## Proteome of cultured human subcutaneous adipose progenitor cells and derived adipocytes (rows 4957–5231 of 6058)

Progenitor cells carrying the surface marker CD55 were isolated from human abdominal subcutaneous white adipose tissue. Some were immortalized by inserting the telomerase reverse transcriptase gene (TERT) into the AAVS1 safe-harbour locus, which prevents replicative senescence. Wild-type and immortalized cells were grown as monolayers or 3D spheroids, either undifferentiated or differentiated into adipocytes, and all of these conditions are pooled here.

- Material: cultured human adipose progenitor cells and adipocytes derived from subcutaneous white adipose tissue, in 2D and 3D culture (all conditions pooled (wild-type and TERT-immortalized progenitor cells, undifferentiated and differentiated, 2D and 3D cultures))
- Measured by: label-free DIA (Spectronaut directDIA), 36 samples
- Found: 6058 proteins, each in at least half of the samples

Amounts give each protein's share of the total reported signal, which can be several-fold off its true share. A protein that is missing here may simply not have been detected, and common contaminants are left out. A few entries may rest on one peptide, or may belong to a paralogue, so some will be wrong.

| Rank | Gene | Protein name | Share (ppm) | Seen in |
| --- | --- | --- | --- | --- |
| 4957 | RSL24D1 | Probable ribosome biogenesis protein RLP24 | 6.4 | 27/36 |
| 4958 | THBS1 | Thrombospondin-1 | 6.4 | 35/36 |
| 4959 | MPHOSPH8 | M-phase phosphoprotein 8 | 6.4 | 27/36 |
| 4960 | PKN1 | Serine/threonine-protein kinase N1 | 6.4 | 30/36 |
| 4961 | CLASP2 | CLIP-associating protein 2 | 6.4 | 33/36 |
| 4962 | MORC3 | MORC family CW-type zinc finger protein 3 | 6.4 | 29/36 |
| 4963 | MARK2 | Serine/threonine-protein kinase MARK2 | 6.4 | 29/36 |
| 4964 | ELP4 | Isoform of Q96EB1, Elongator complex protein 4 | 6.4 | 27/36 |
| 4965 | ARHGAP35 | Rho GTPase-activating protein 35 | 6.4 | 32/36 |
| 4966 | STEAP3 | Metalloreductase STEAP3 | 6.4 | 29/36 |
| 4967 | ADAM10 | Disintegrin and metalloproteinase domain-containing protein 10 | 6.4 | 30/36 |
| 4968 | ARB2A | Cotranscriptional regulator ARB2A | 6.4 | 36/36 |
| 4969 | NKIRAS1 | NF-kappa-B inhibitor-interacting Ras-like protein 1 | 6.4 | 25/36 |
| 4970 | DMXL1 | DmX-like protein 1 | 6.4 | 33/36 |
| 4971 | TRUB2 | Pseudouridylate synthase TRUB2, mitochondrial | 6.4 | 30/36 |
| 4972 | TXNIP | Thioredoxin-interacting protein | 6.4 | 35/36 |
| 4973 | PPTC7 | Protein phosphatase PTC7 homolog | 6.4 | 24/36 |
| 4974 | PRMT7 | Protein arginine N-methyltransferase 7 | 6.4 | 29/36 |
| 4975 | STAG1 | Cohesin subunit SA-1 | 6.4 | 30/36 |
| 4976 | TLE1 | Transducin-like enhancer protein 1 | 6.4 | 27/36 |
| 4977 | EXOSC2 | Exosome complex component RRP4 | 6.3 | 30/36 |
| 4978 | ANAPC10 | Anaphase-promoting complex subunit 10 | 6.3 | 29/36 |
| 4979 | AVL9 | Late secretory pathway protein AVL9 homolog | 6.3 | 31/36 |
| 4980 | DTNB | Dystrobrevin beta | 6.3 | 26/36 |
| 4981 | VPS8 | Vacuolar protein sorting-associated protein 8 homolog | 6.3 | 30/36 |
| 4982 | STS | Steryl-sulfatase | 6.3 | 34/36 |
| 4983 | SMARCD1 | SWI/SNF-related matrix-associated actin-dependent regulator of chromatin subfamily D member 1 | 6.3 | 29/36 |
| 4984 | RINT1 | RAD50-interacting protein 1 | 6.3 | 28/36 |
| 4985 | WDR33 | pre-mRNA 3' end processing protein WDR33 | 6.3 | 28/36 |
| 4986 | PEX1 | Peroxisomal ATPase PEX1 | 6.3 | 32/36 |
| 4987 | DNAAF5 | Dynein axonemal assembly factor 5 | 6.3 | 33/36 |
| 4988 | TENT4B | Terminal nucleotidyltransferase 4B | 6.3 | 25/36 |
| 4989 | PID1 | PTB-containing, cubilin and LRP1-interacting protein | 6.3 | 31/36 |
| 4990 | HIGD1C/HIGD1A | HIG1 domain family member 1C | 6.3 | 20/36 |
| 4991 | TGFBR1 | TGF-beta receptor type-1 | 6.3 | 30/36 |
| 4992 | DIAPH1 | Protein diaphanous homolog 1 | 6.3 | 36/36 |
| 4993 | FBXL8 | F-box/LRR-repeat protein 8 | 6.3 | 27/36 |
| 4994 | DAXX | Death domain-associated protein 6 | 6.3 | 23/36 |
| 4995 | GABPA | GA-binding protein alpha chain | 6.3 | 32/36 |
| 4996 | TRMT5 | tRNA (guanine(37)-N(1))-methyltransferase | 6.3 | 33/36 |
| 4997 | UBXN6 | UBX domain-containing protein 6 | 6.3 | 33/36 |
| 4998 | ADAM12 | Disintegrin and metalloproteinase domain-containing protein 12 | 6.2 | 24/36 |
| 4999 | RNGTT | mRNA-capping enzyme | 6.2 | 23/36 |
| 5000 | MED18 | Mediator of RNA polymerase II transcription subunit 18 | 6.2 | 29/36 |
| 5001 | MPHOSPH6 | M-phase phosphoprotein 6 | 6.2 | 28/36 |
| 5002 | BTBD9 | BTB/POZ domain-containing protein 9 | 6.2 | 27/36 |
| 5003 | RPS6KA5/RPS6KA4 | Ribosomal protein S6 kinase alpha-5 | 6.2 | 26/36 |
| 5004 | SPATA20 | Spermatogenesis-associated protein 20 | 6.2 | 28/36 |
| 5005 | UBE2R2 | Ubiquitin-conjugating enzyme E2 R2 | 6.2 | 23/36 |
| 5006 | PDRG1 | p53 and DNA damage-regulated protein 1 | 6.2 | 27/36 |
| 5007 | PCYOX1L | Prenylcysteine oxidase 1-like | 6.2 | 31/36 |
| 5008 | ERCC4 | DNA repair endonuclease XPF | 6.1 | 31/36 |
| 5009 | USP36 | Ubiquitin carboxyl-terminal hydrolase 36 | 6.1 | 28/36 |
| 5010 | NMI | N-myc-interactor | 6.1 | 25/36 |
| 5011 | SPTY2D1 | Protein SPT2 homolog | 6.1 | 30/36 |
| 5012 | NOL8 | Nucleolar protein 8 | 6.1 | 26/36 |
| 5013 | ATP11B | Phospholipid-transporting ATPase IF | 6.1 | 29/36 |
| 5014 | PRKCE | Protein kinase C epsilon type | 6.1 | 32/36 |
| 5015 | SCARB1 | Scavenger receptor class B member 1 | 6.1 | 24/36 |
| 5016 | MT-CO1 | Cytochrome c oxidase subunit 1 | 6.1 | 18/36 |
| 5017 | NGLY1 | Peptide-N(4)-(N-acetyl-beta-glucosaminyl)asparagine amidase | 6.1 | 31/36 |
| 5018 | PLEKHA3 | Pleckstrin homology domain-containing family A member 3 | 6.1 | 32/36 |
| 5019 | ARMC8 | Armadillo repeat-containing protein 8 | 6.1 | 34/36 |
| 5020 | UBR2 | E3 ubiquitin-protein ligase UBR2 | 6.1 | 34/36 |
| 5021 | PAXBP1 | PAX3- and PAX7-binding protein 1 | 6.1 | 30/36 |
| 5022 | POP7 | Ribonuclease P protein subunit p20 | 6.1 | 32/36 |
| 5023 | ABHD14A | Protein ABHD14A | 6.1 | 30/36 |
| 5024 | C12orf57 | Protein C10 | 6.1 | 30/36 |
| 5025 | PITPNC1 | Cytoplasmic phosphatidylinositol transfer protein 1 | 6.1 | 23/36 |
| 5026 | TTC4 | Tetratricopeptide repeat protein 4 | 6.1 | 25/36 |
| 5027 | XRCC1 | DNA repair protein XRCC1 | 6.1 | 33/36 |
| 5028 | UACA | Uveal autoantigen with coiled-coil domains and ankyrin repeats | 6.1 | 35/36 |
| 5029 | MINDY3 | Ubiquitin carboxyl-terminal hydrolase MINDY-3 | 6 | 23/36 |
| 5030 | ANKIB1 | Ankyrin repeat and IBR domain-containing protein 1 | 6 | 28/36 |
| 5031 | NCOR1 | Nuclear receptor corepressor 1 | 6 | 29/36 |
| 5032 | SLC22A3 | Solute carrier family 22 member 3 | 6 | 20/36 |
| 5033 | ATL1 | Atlastin-1 | 6 | 28/36 |
| 5034 | IGF2BP1 | Insulin-like growth factor 2 mRNA-binding protein 1 | 6 | 31/36 |
| 5035 | SLIT3 | Slit homolog 3 protein | 6 | 26/36 |
| 5036 | GPATCH4 | G patch domain-containing protein 4 | 6 | 24/36 |
| 5037 | RANGRF | Ran guanine nucleotide release factor | 6 | 25/36 |
| 5038 | KIRREL1 | Kin of IRRE-like protein 1 | 6 | 25/36 |
| 5039 | PPCDC | Phosphopantothenoylcysteine decarboxylase | 6 | 25/36 |
| 5040 | SUPT7L | STAGA complex 65 subunit gamma | 6 | 27/36 |
| 5041 | ZFAND1 | AN1-type zinc finger protein 1 | 6 | 28/36 |
| 5042 | POLR3A | DNA-directed RNA polymerase III subunit RPC1 | 6 | 29/36 |
| 5043 | RNF141 | RING finger protein 141 | 6 | 20/36 |
| 5044 | PRKD1 | Serine/threonine-protein kinase D1 | 6 | 29/36 |
| 5045 | DPCD | Protein DPCD | 6 | 25/36 |
| 5046 | DCAF5 | DDB1- and CUL4-associated factor 5 | 6 | 29/36 |
| 5047 | EGLN1 | Egl nine homolog 1 | 6 | 30/36 |
| 5048 | DNLZ | DNL-type zinc finger protein | 6 | 25/36 |
| 5049 | CASP4 | Caspase-4 | 6 | 27/36 |
| 5050 | PEG10 | Retrotransposon-derived protein PEG10 | 5.9 | 30/36 |
| 5051 | HECTD3 | E3 ubiquitin-protein ligase HECTD3 | 5.9 | 31/36 |
| 5052 | VPS53 | Vacuolar protein sorting-associated protein 53 homolog | 5.9 | 34/36 |
| 5053 | VAT1L | Synaptic vesicle membrane protein VAT-1 homolog-like | 5.9 | 21/36 |
| 5054 | TAPT1 | Transmembrane anterior posterior transformation protein 1 homolog | 5.9 | 24/36 |
| 5055 | EDEM2 | ER degradation-enhancing alpha-mannosidase-like protein 2 | 5.9 | 32/36 |
| 5056 | SULT1A3/SULT1A4 | Sulfotransferase 1A3 | 5.9 | 28/36 |
| 5057 | SERF2 | Small EDRK-rich factor 2 | 5.9 | 32/36 |
| 5058 | TGFBRAP1 | Transforming growth factor-beta receptor-associated protein 1 | 5.9 | 32/36 |
| 5059 | PNMA1 | Paraneoplastic antigen Ma1 | 5.9 | 26/36 |
| 5060 | OLFML3 | Olfactomedin-like protein 3 | 5.9 | 28/36 |
| 5061 | PLPP3 | Phospholipid phosphatase 3 | 5.9 | 24/36 |
| 5062 | CRADD | Death domain-containing protein CRADD | 5.9 | 27/36 |
| 5063 | ANKS1A | Ankyrin repeat and SAM domain-containing protein 1A | 5.9 | 27/36 |
| 5064 | TRMT2A | tRNA (uracil-5-)-methyltransferase homolog A | 5.9 | 29/36 |
| 5065 | IBTK | Inhibitor of Bruton tyrosine kinase | 5.9 | 27/36 |
| 5066 | MFSD8 | Isoform of Q8NHS3, MFS domain-containing protein | 5.9 | 28/36 |
| 5067 | ADO | 2-aminoethanethiol dioxygenase | 5.8 | 27/36 |
| 5068 | MRPL35 | Large ribosomal subunit protein bL35m | 5.8 | 24/36 |
| 5069 | MYD88 | Myeloid differentiation primary response protein MyD88 | 5.8 | 29/36 |
| 5070 | GLMN | Glomulin | 5.8 | 26/36 |
| 5071 | SNAPC5 | snRNA-activating protein complex subunit 5 | 5.8 | 21/36 |
| 5072 | MED23 | Mediator of RNA polymerase II transcription subunit 23 | 5.8 | 31/36 |
| 5073 | PPP1R10 | Serine/threonine-protein phosphatase 1 regulatory subunit 10 | 5.8 | 28/36 |
| 5074 | FNBP1L | Formin-binding protein 1-like | 5.8 | 33/36 |
| 5075 | INSR | Insulin receptor | 5.8 | 33/36 |
| 5076 | SLC35B2 | Adenosine 3'-phospho 5'-phosphosulfate transporter 1 | 5.8 | 27/36 |
| 5077 | GSTA4 | Glutathione S-transferase A4 | 5.8 | 23/36 |
| 5078 | BMP2K | BMP-2-inducible protein kinase | 5.8 | 34/36 |
| 5079 | KCNAB2 | Voltage-gated potassium channel subunit beta-2 | 5.8 | 27/36 |
| 5080 | WIZ | Protein Wiz | 5.8 | 29/36 |
| 5081 | TRMT2B | tRNA (uracil-5-)-methyltransferase homolog B | 5.8 | 31/36 |
| 5082 | TMT1B | Thiol S-methyltransferase TMT1B | 5.8 | 25/36 |
| 5083 | HDGFL3 | Hepatoma-derived growth factor-related protein 3 | 5.8 | 30/36 |
| 5084 | PRP4K | Serine/threonine-protein kinase PRP4 homolog | 5.8 | 29/36 |
| 5085 | NEO1 | Neogenin | 5.8 | 24/36 |
| 5086 | DDX10 | Probable ATP-dependent RNA helicase DDX10 | 5.8 | 28/36 |
| 5087 | OGFRL1 | Opioid growth factor receptor-like protein 1 | 5.8 | 33/36 |
| 5088 | FAIM | Fas apoptotic inhibitory molecule 1 | 5.8 | 30/36 |
| 5089 | NUDT14 | Uridine diphosphate glucose pyrophosphatase NUDT14 | 5.8 | 23/36 |
| 5090 | TAF12 | Transcription initiation factor TFIID subunit 12 | 5.8 | 22/36 |
| 5091 | SCAP | Sterol regulatory element-binding protein cleavage-activating protein | 5.8 | 30/36 |
| 5092 | MTSS2 | Protein MTSS 2 | 5.7 | 25/36 |
| 5093 | PAK4 | Serine/threonine-protein kinase PAK 4 | 5.7 | 25/36 |
| 5094 | SESN2 | Sestrin-2 | 5.7 | 26/36 |
| 5095 | CYB5R2 | NADH-cytochrome b5 reductase 2 | 5.7 | 25/36 |
| 5096 | TSC22D4 | TSC22 domain family protein 4 | 5.7 | 30/36 |
| 5097 | PINX1 | PIN2/TERF1-interacting telomerase inhibitor 1 | 5.7 | 26/36 |
| 5098 | SNTA1 | Alpha-1-syntrophin | 5.7 | 34/36 |
| 5099 | FEN1 | Flap endonuclease 1 | 5.7 | 29/36 |
| 5100 | MIGA1 | Mitoguardin 1 | 5.7 | 30/36 |
| 5101 | AFAP1 | Actin filament-associated protein 1 | 5.7 | 29/36 |
| 5102 | RPRD2 | Regulation of nuclear pre-mRNA domain-containing protein 2 | 5.7 | 29/36 |
| 5103 | OLAH | S-acyl fatty acid synthase thioesterase, medium chain | 5.7 | 20/36 |
| 5104 | TBC1D13 | TBC1 domain family member 13 | 5.7 | 32/36 |
| 5105 | RBM6 | RNA-binding protein 6 | 5.7 | 30/36 |
| 5106 | C2orf76 | UPF0538 protein C2orf76 | 5.7 | 31/36 |
| 5107 | ANKRD13A | Ankyrin repeat domain-containing protein 13A | 5.7 | 30/36 |
| 5108 | ITPRIPL2 | Inositol 1,4,5-trisphosphate receptor-interacting protein-like 2 | 5.7 | 30/36 |
| 5109 | CHSY3 | Chondroitin sulfate synthase 3 | 5.6 | 19/36 |
| 5110 | TMEM208 | Transmembrane protein 208 | 5.6 | 18/36 |
| 5111 | PRUNE1 | Exopolyphosphatase PRUNE1 | 5.6 | 28/36 |
| 5112 | RAB20 | Ras-related protein Rab-20 | 5.6 | 25/36 |
| 5113 | PRUNE2 | Protein prune homolog 2 | 5.6 | 27/36 |
| 5114 | NUDT12 | NAD-capped RNA hydrolase NUDT12 | 5.6 | 28/36 |
| 5115 | GTF2F1 | General transcription factor IIF subunit 1 | 5.6 | 26/36 |
| 5116 | S100A9 | Protein S100-A9 | 5.6 | 23/36 |
| 5117 | CYB5D2 | Neuferricin | 5.6 | 25/36 |
| 5118 | LONP2 | Lon protease homolog 2, peroxisomal | 5.6 | 32/36 |
| 5119 | ADNP | Activity-dependent neuroprotector homeobox protein | 5.6 | 30/36 |
| 5120 | GRPEL2 | GrpE protein homolog 2, mitochondrial | 5.6 | 29/36 |
| 5121 | CPT1A | Carnitine O-palmitoyltransferase 1, liver isoform | 5.6 | 34/36 |
| 5122 | GEMIN4 | Gem-associated protein 4 | 5.6 | 32/36 |
| 5123 | FASTKD1 | FAST kinase domain-containing protein 1, mitochondrial | 5.6 | 28/36 |
| 5124 | ATP13A3 | Polyamine-transporting ATPase 13A3 | 5.6 | 32/36 |
| 5125 | TRAPPC4 | Trafficking protein particle complex subunit 4 | 5.5 | 28/36 |
| 5126 | ARMC6 | Armadillo repeat-containing protein 6 | 5.5 | 29/36 |
| 5127 | GPKOW | G-patch domain and KOW motifs-containing protein | 5.5 | 30/36 |
| 5128 | TUSC3 | Dolichyl-diphosphooligosaccharide--protein glycosyltransferase subunit TUSC3 | 5.5 | 25/36 |
| 5129 | FAM171A1 | Protein FAM171A1 | 5.5 | 28/36 |
| 5130 | SLAIN2 | SLAIN motif-containing protein 2 | 5.5 | 26/36 |
| 5131 | DICER1 | Endoribonuclease Dicer | 5.5 | 32/36 |
| 5132 | SP3 | Transcription factor Sp3 | 5.5 | 30/36 |
| 5133 | WWOX | WW domain-containing oxidoreductase | 5.5 | 32/36 |
| 5134 | TARS3 | Threonine--tRNA ligase 2, cytoplasmic | 5.5 | 29/36 |
| 5135 | UPF3B | Regulator of nonsense transcripts 3B | 5.5 | 29/36 |
| 5136 | ACYP1 | Acylphosphatase-1 | 5.5 | 26/36 |
| 5137 | VPS52 | Vacuolar protein sorting-associated protein 52 homolog | 5.5 | 26/36 |
| 5138 | DGUOK | Deoxyguanosine kinase, mitochondrial | 5.5 | 25/36 |
| 5139 | TIMP4 | Metalloproteinase inhibitor 4 | 5.5 | 25/36 |
| 5140 | TMEM143 | Transmembrane protein 143 | 5.5 | 27/36 |
| 5141 | SGF29 | SAGA-associated factor 29 | 5.5 | 33/36 |
| 5142 | NCBP3 | Nuclear cap-binding protein subunit 3 | 5.5 | 26/36 |
| 5143 | YPEL5 | Protein yippee-like 5 | 5.5 | 20/36 |
| 5144 | LTN1 | E3 ubiquitin-protein ligase listerin | 5.5 | 28/36 |
| 5145 | GTF3C2 | General transcription factor 3C polypeptide 2 | 5.5 | 27/36 |
| 5146 | AIG1 | Androgen-induced gene 1 protein | 5.4 | 26/36 |
| 5147 | MANBA | Beta-mannosidase | 5.4 | 28/36 |
| 5148 | NFASC | Neurofascin | 5.4 | 27/36 |
| 5149 | CDH11 | Cadherin-11 | 5.4 | 33/36 |
| 5150 | SULT1A1 | Sulfotransferase 1A1 | 5.4 | 27/36 |
| 5151 | GCC1 | GRIP and coiled-coil domain-containing protein 1 | 5.4 | 27/36 |
| 5152 | SRPX2 | Sushi repeat-containing protein SRPX2 | 5.4 | 22/36 |
| 5153 | TOE1 | Target of EGR1 protein 1 | 5.4 | 27/36 |
| 5154 | MAX | Protein max | 5.4 | 25/36 |
| 5155 | ABCD4 | Lysosomal cobalamin transporter ABCD4 | 5.4 | 23/36 |
| 5156 | TBC1D22A | TBC1 domain family member 22A | 5.4 | 27/36 |
| 5157 | PIK3C2B | Phosphatidylinositol 4-phosphate 3-kinase C2 domain-containing subunit beta | 5.4 | 32/36 |
| 5158 | PALS1 | Protein PALS1 | 5.4 | 29/36 |
| 5159 | MBD3 | Methyl-CpG-binding domain protein 3 | 5.4 | 26/36 |
| 5160 | FAM185A | Protein FAM185A | 5.3 | 25/36 |
| 5161 | WAC | WW domain-containing adapter protein with coiled-coil | 5.3 | 27/36 |
| 5162 | SLC31A1 | High affinity copper uptake protein 1 | 5.3 | 23/36 |
| 5163 | WAPL | Wings apart-like protein homolog | 5.3 | 31/36 |
| 5164 | ARHGAP12 | Rho GTPase-activating protein 12 | 5.3 | 30/36 |
| 5165 | ATP7A | Copper-transporting ATPase 1 | 5.3 | 30/36 |
| 5166 | RBM33 | RNA-binding protein 33 | 5.3 | 27/36 |
| 5167 | RWDD2B | RWD domain-containing protein 2B | 5.3 | 22/36 |
| 5168 | STK11 | Serine/threonine-protein kinase STK11 | 5.3 | 25/36 |
| 5169 | WDR81 | WD repeat-containing protein 81 | 5.3 | 35/36 |
| 5170 | METTL9 | Protein-L-histidine N-pros-methyltransferase | 5.3 | 19/36 |
| 5171 | TCAIM | T-cell activation inhibitor, mitochondrial | 5.3 | 24/36 |
| 5172 | SNX24 | Sorting nexin-24 | 5.3 | 22/36 |
| 5173 | CXCL12 | Stromal cell-derived factor 1 | 5.3 | 27/36 |
| 5174 | DLGAP4 | Disks large-associated protein 4 | 5.3 | 22/36 |
| 5175 | STARD13 | StAR-related lipid transfer protein 13 | 5.3 | 23/36 |
| 5176 | RNF126 | E3 ubiquitin-protein ligase RNF126 | 5.3 | 30/36 |
| 5177 | SLC39A10 | Zinc transporter ZIP10 | 5.3 | 24/36 |
| 5178 | MBD1 | Methyl-CpG-binding domain protein 1 | 5.3 | 26/36 |
| 5179 | SSH3 | Protein phosphatase Slingshot homolog 3 | 5.3 | 30/36 |
| 5180 | INTS13 | Integrator complex subunit 13 | 5.3 | 25/36 |
| 5181 | RPAP2 | Putative RNA polymerase II subunit B1 CTD phosphatase RPAP2 | 5.3 | 31/36 |
| 5182 | RBM7 | RNA-binding protein 7 | 5.3 | 26/36 |
| 5183 | SLU7 | Pre-mRNA-splicing factor SLU7 | 5.2 | 25/36 |
| 5184 | NLE1 | Notchless protein homolog 1 | 5.2 | 30/36 |
| 5185 | ANAPC5 | Anaphase-promoting complex subunit 5 | 5.2 | 30/36 |
| 5186 | ANAPC2 | Anaphase-promoting complex subunit 2 | 5.2 | 20/36 |
| 5187 | FAM13A | Protein FAM13A | 5.2 | 29/36 |
| 5188 | SEC11C | Signal peptidase complex catalytic subunit SEC11C | 5.2 | 31/36 |
| 5189 | SPOCK1 | Testican-1 | 5.2 | 22/36 |
| 5190 | FCHO2 | F-BAR domain only protein 2 | 5.2 | 31/36 |
| 5191 | SLC26A6 | Solute carrier family 26 member 6 | 5.2 | 22/36 |
| 5192 | PRKRIP1 | PRKR-interacting protein 1 | 5.2 | 26/36 |
| 5193 | MFSD10 | Major facilitator superfamily domain-containing protein 10 | 5.2 | 30/36 |
| 5194 | MICAL1 | [F-actin]-monooxygenase MICAL1 | 5.2 | 31/36 |
| 5195 | NME7 | Nucleoside diphosphate kinase homolog 7 | 5.2 | 31/36 |
| 5196 | VEZF1 | Vascular endothelial zinc finger 1 | 5.2 | 26/36 |
| 5197 | ZC3H4 | Zinc finger CCCH domain-containing protein 4 | 5.2 | 31/36 |
| 5198 | BNIP3L | BCL2/adenovirus E1B 19 kDa protein-interacting protein 3-like | 5.2 | 28/36 |
| 5199 | MRPS21 | Small ribosomal subunit protein bS21m | 5.2 | 28/36 |
| 5200 | TTC7B | Tetratricopeptide repeat protein 7B | 5.2 | 28/36 |
| 5201 | FAR2 | Fatty acyl-CoA reductase 2 | 5.2 | 27/36 |
| 5202 | SLC35A3 | Isoform of Q9Y2D2, UDP-N-acetylglucosamine transporter | 5.1 | 23/36 |
| 5203 | KIF13B | Kinesin-like protein KIF13B | 5.1 | 28/36 |
| 5204 | PMF1 | Polyamine-modulated factor 1 | 5.1 | 28/36 |
| 5205 | PLEKHA7 | Pleckstrin homology domain-containing family A member 7 | 5.1 | 29/36 |
| 5206 | TAFAZZIN | Tafazzin | 5.1 | 30/36 |
| 5207 | AP5S1 | AP-5 complex subunit sigma-1 | 5.1 | 29/36 |
| 5208 | RAPH1 | Ras-associated and pleckstrin homology domains-containing protein 1 | 5.1 | 32/36 |
| 5209 | ENG | Endoglin | 5.1 | 22/36 |
| 5210 | THG1L | Probable tRNA(His) guanylyltransferase | 5.1 | 33/36 |
| 5211 | CDKAL1 | Threonylcarbamoyladenosine tRNA methylthiotransferase | 5.1 | 28/36 |
| 5212 | IP6K1 | Inositol hexakisphosphate kinase 1 | 5.1 | 31/36 |
| 5213 | PPDPF | Pancreatic progenitor cell differentiation and proliferation factor | 5.1 | 32/36 |
| 5214 | KIFBP | KIF-binding protein | 5.1 | 29/36 |
| 5215 | DIAPH2 | Protein diaphanous homolog 2 | 5 | 29/36 |
| 5216 | SLC25A44 | Solute carrier family 25 member 44 | 5 | 23/36 |
| 5217 | ITFG2 | KICSTOR complex protein ITFG2 | 5 | 28/36 |
| 5218 | CSTF2T | Cleavage stimulation factor subunit 2 tau variant | 5 | 29/36 |
| 5219 | PRELID1 | PRELI domain-containing protein 1, mitochondrial | 5 | 21/36 |
| 5220 | HERC1 | Probable E3 ubiquitin-protein ligase HERC1 | 5 | 28/36 |
| 5221 | MEGF8 | Multiple epidermal growth factor-like domains protein 8 | 5 | 32/36 |
| 5222 | INTS9 | Integrator complex subunit 9 | 5 | 23/36 |
| 5223 | LARP6 | La-related protein 6 | 5 | 27/36 |
| 5224 | TARBP2 | RISC-loading complex subunit TARBP2 | 5 | 28/36 |
| 5225 | POLR3E | DNA-directed RNA polymerase III subunit RPC5 | 5 | 28/36 |
| 5226 | APAF1 | Apoptotic protease-activating factor 1 | 5 | 30/36 |
| 5227 | ZFYVE1 | Zinc finger FYVE domain-containing protein 1 | 5 | 27/36 |
| 5228 | ZC3H13 | Zinc finger CCCH domain-containing protein 13 | 5 | 24/36 |
| 5229 | TJAP1 | Tight junction-associated protein 1 | 5 | 28/36 |
| 5230 | CILP | Cartilage intermediate layer protein 1 | 5 | 28/36 |
| 5231 | SERAC1 | Protein SERAC1 | 5 | 27/36 |